**GALNT3 (Polypeptide N-acetylgalactosaminyltransferase), Sus scrofa [F1RPN0]**

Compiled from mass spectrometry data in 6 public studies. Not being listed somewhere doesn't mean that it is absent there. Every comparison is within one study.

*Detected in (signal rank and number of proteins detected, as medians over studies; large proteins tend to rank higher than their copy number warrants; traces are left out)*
anterior pituitary cells; no. 270 of 6400 (1 study)
distal colon; no. 570 of 3200 (1 study)
stomach pylorus; no. 680 of 3000 (1 study)
proximal colon; no. 990 of 3500 (1 study)
stomach fundus; no. 820 of 2400 (1 study)
ileum; no. 1100 of 3300 (1 study)
pancreatic ductal organoids; no. 1800 of 8300 (1 study)
duodenum; no. 1500 of 3500 (1 study)
cecum; no. 1500 of 3500 (1 study)
IPEC-J2 cells (Sus scrofa with Salmonella enterica); no. 1300 of 2100 (1 study)
pituitary gland; no. 2600 of 6400 (1 study)
jejunum; no. 2000 of 3500 (1 study)

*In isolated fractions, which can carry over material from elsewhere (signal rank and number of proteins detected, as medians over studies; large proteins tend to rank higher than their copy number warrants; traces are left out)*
gastric parietal cells, stimulation-associated vesicles; no. 180 of 2400 (1 study)